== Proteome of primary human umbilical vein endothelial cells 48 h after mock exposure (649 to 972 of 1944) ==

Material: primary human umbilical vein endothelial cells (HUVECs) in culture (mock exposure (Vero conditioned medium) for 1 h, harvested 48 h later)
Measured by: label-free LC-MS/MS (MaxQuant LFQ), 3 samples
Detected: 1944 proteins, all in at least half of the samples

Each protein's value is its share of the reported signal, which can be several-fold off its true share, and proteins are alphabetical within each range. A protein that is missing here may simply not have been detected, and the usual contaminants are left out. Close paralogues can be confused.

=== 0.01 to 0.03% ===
ACAT1; ACIN1; ACSL3; ACTR1A; AHSA1; AKR1B1; ALCAM; ALDH2; ALDH9A1; ALDOC; ANP32E; ANXA11; ANXA4; ANXA7; AP1B1; API5; APMAP; APRT; ARF4; ARPC5; ATL3; ATOX1; ATP1B3; ATP5F1C.
ATP5PB; ATP5PF; ATP6V1A; B2M; BAX; BCAT1; BCLAF1; BLMH; BOLA2; BTF3; BUB3; BZW1; CAPN1; CAPRIN1; CD93; CD99; CDC42; CDH5; CEP170; CLINT1; CLU; CMPK1; CNBP; CNP.
CNPY2; COMT; COPS4; COPZ1; COX4I1; COX5A; CRK; CSDE1; CSNK2A1/CSNK2A3; CTSD; DAB2; DAP; DARS1; DBNL; DDAH1; DDAH2; DDB1; DDOST; DDX21; DDX6; DECR1; DENR; DFFA; DLD.
DLST; DNAJA1; DNAJB11; DNAJB4; DNAJC8; DNM1L; DYNC1LI2; DYNLL1; ECE1; EIF1; EIF1AY; EIF2S1; EIF3B; EIF3D; EIF4A2; EIF5B; EMD; ESD; ESYT1; ETF1; ETFA; ETFB; FAM120A; FARSA.
FAU; FBLN1; FKBP5; FUBP3; FXR1; G3BP2; GCN1; GFPT1; GLG1; GLOD4; GLS; GMPS; GNB1; GNB2; GOT1; GRHPR; GSTK1; H1-0; H1-10; HARS1; HDGFL2; HK1; HLA-A/HLA-H; HNRNPA0.
HNRNPH2; HNRNPUL1; HSD17B10; HSD17B12; HSP90AB2P; HTRA1; IGF2BP1; IPO7; ITGB3; JPT2; KCTD12; KLC1; KPNA4; KRT7; LAMA4; LAMTOR5; LAP3; LARP1; LIMS1; LONP1; LPP; LRRC59; LRRFIP1; LSM3.
LTA4H; LUC7L2; LYAR; MAP2K1; MAP4K4; MAPK1; MARCKSL1; MBNL1; METAP2; MTAP; MTDH; NAA10; NASP; NDUFS3; NEDD8; NMT1; NOP56; NOP58; NPEPPS; NPM3; NQO1; NT5E; NUDT4/NUDT4B/NUDT11/…; NUDT5.
OLA1; OSTF1; OTUB1; PABPC4; PABPN1; PAFAH1B1; PAFAH1B2; PAPSS2; PCMT1; PCNP; PDHA1; PEA15; PFAS; PFDN1; PFDN2; PFDN5; PFKM; PGM2; PHGDH; PIR; PLOD1; PPM1F; PPM1G; PPP1R12A.
PPP1R14B; PRDX5; PRMT1; PRPF8; PRR14L; PRRC2C; PSMA3; PSMA4; PSMB5; PSMB6; PSMB7; PSMD10; PSMD14; PSMD4; PSMD7; PTGR1; PUF60; PYGB; QARS1; RAB11B/RAB11A; RAB1A; RAB2A; RAB5C; RAB7A.
RAD23B; RALY; RANBP2; RANGAP1; RBBP7; RBM25; RBM39; RCC1; RNPEP; RNPS1; RPL22; RPL36AL; RPLP1; RPS24; RSL1D1; RTRAF; RUVBL1; S100A13; SAFB; SARNP; SARS1; SCP2; SDHA; SEC22B.
SF1; SF3A3; SF3B3; SLC16A1; SLC25A6; SNRNP200; SNRPD1; SNRPN/SNRPB; SNX6; SPARC; SPCS2; SRP14; SRP68; SRP72; SRP9; SRRT; SRSF11; SRSF7; SSRP1; STAT1; STOM; STOML2; STRAP; SUGT1.
SUPT16H; TARDBP; TARS1; TIAL1; TOP1; TRAP1; TRIM25; TUBB3; TWF2; TXNL1; UAP1; UBE2L3; UBE2V1; UCHL3; UGDH; UGP2; UPF1; VAMP3; VASP; VPS35; XPNPEP1; YTHDF2; ZC3H18.

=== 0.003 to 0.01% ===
AARS2; ADAR; CLTB; CPSF6; CTSA; DKC1; DNM2; DYNC1LI1; EDF1; EIF3E; EIF5; GRB2; HSD17B4; IDH3A; KPNA2; KPNA3; LOXL2; LUZP1; MAP1S; NAA15.
NAPA; NUP93; PPP1CB; PPP1R2/PPP1R2B; PSMB4; PSMD12; RAE1; RBM8A; RPL14; RRM1; SEC24D; SEC61A1; STX12; TCEA1; TOR1AIP1; UROD; XPO1.